**BHLH3 (Transcription factor bHLH3) in Arabidopsis thaliana**

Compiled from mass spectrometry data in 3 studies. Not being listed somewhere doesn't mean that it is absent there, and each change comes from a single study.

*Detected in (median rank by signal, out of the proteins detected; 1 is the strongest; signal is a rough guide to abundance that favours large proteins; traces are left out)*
• seedling	rank 3900 of 5800 (1 study)

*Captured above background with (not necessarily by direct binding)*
• FAMA-TurboID-Venus vs nuclear TurboID-YFP-NLS, both with 50 µM biotin for 3 h [streptavidin pull-downs from 5-day-old Arabidopsis thaliana seedlings]: 4.6x (n=3)
• nuclear TurboID-YFP-NLS vs wild type, both with 50 µM biotin for 3 h [streptavidin pull-downs from 5-day-old Arabidopsis thaliana seedlings]: 5x (n=3)
• GBPL3-TurboID-3HA pull-down vs wild-type control pull-down [streptavidin pull-downs from biotin-treated 7-day-old Arabidopsis thaliana seedlings]: quantified only in GBPL3 bait (n=2)